Oryza sativa Os09g0135400, Os09g0135400 protein

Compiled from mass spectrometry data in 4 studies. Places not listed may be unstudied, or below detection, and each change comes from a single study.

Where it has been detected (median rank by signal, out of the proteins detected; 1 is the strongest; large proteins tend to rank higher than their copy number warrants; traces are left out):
seed | #3400 of 6000 (1 study)
leaf | #4800 of 7700 (4 studies, 1800 to 5300)

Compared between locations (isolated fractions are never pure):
Oryza sativa | seed vs leaf | 1.7x higher (n=3)